Chmp6 (Charged multivesicular body protein 6), Rattus norvegicus [D3ZDR2]

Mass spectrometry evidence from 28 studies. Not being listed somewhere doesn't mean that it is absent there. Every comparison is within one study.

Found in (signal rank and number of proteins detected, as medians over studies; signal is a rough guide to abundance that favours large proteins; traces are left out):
• cerebral cortex | rank 990 of 3900 (1 study)
• kidney tubules | rank 1600 of 5900 (1 study)
• frontal cortex | rank 1500 of 4800 (1 study)
• cultured neuronal cells | rank 1900 of 6300 (1 study)
• blood | rank 900 of 1400 (1 study)
• cerebellum molecular layer | rank 1900 of 5100 (1 study)
• urine | rank 1200 of 1900 (1 study)
• cerebellar white matter | rank 2000 of 4900 (1 study)
• glomerulus | rank 2400 of 6200 (1 study)
• neocortex | rank 1800 of 3300 (1 study)
• hippocampus | rank 2300 of 4400 (6 studies, 1500 to 3000)
• cardiomyocytes | rank 2200 of 4000 (1 study)
• lung | rank 3300 of 7600 (2 studies, 3300 to 3400)
• NR8383 cells | rank 3000 of 6000 (1 study)
• PC12 cells | rank 2300 of 3600 (1 study)
• brain | rank 3100 of 5700 (2 studies, 2200 to 4000)
• skeletal muscle | rank 2400 of 3400 (1 study)
• INS-1E cells | rank 4100 of 10000 (1 study)
• nucleus accumbens | rank 3200 of 5900 (2 studies, 3100 to 3400)
• medial amygdala | rank 2800 of 4500 (1 study)
• medial prefrontal cortex | rank 3000 of 4500 (1 study)
• heart | rank 3600 of 6500 (2 studies, 3300 to 4000)
• kidney | rank 4000 of 7300 (3 studies, 3100 to 4800)
• bone marrow mesenchymal stromal cells | rank 4000 of 7300 (1 study)
• cortical neurons | rank 3300 of 4700 (1 study)

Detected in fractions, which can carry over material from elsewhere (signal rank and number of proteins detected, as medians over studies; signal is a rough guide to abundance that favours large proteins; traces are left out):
• L6 myoblasts, membranes | rank 1300 of 6200 (1 study)

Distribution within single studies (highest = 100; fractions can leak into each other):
• fractions of INS-1E cells: membranes 100, whole 59, nucleus 23, cytoplasm 5

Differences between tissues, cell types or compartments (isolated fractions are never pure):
• cytoplasm vs total lysate [Rattus norvegicus INS-1E cells]: 15× lower (n=3)
• nucleus vs total lysate [Rattus norvegicus INS-1E cells]: 2.7× lower (n=3)